Pitx2, Pituitary homeobox 2 in Mus musculus

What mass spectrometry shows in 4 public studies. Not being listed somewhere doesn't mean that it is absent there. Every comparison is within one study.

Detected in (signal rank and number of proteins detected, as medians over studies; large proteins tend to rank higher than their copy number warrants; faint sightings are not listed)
- muscle stem cells: no. 4700 of 6900 (1 study)

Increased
- CYLD-deficient vs wild-type, day 3 of reprogramming — mouse embryonic fibroblasts and early iPSC colonies during reprogramming with Yamanaka factors — 3x (n=3)
- CYLD-deficient vs wild-type, day 4 of reprogramming — mouse embryonic fibroblasts and early iPSC colonies during reprogramming with Yamanaka factors — 2.5x (n=3)
- cold (5 °C) vs thermoneutral (30 °C), 3 weeks — subcutaneous white adipose tissue of male C57BL/6J mice — 5.2x (n=5)

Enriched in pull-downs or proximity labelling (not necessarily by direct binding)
- FLAG-C18ORF25 pull-down vs FLAG-GFP alone, basal state — anti-FLAG pull-downs from mouse C2C12 myotubes expressing FLAG-C18ORF25 vs anti-FLAG pull-downs from mouse C2C12 myotubes expressing FLAG-GFP — 2.7x (n=4)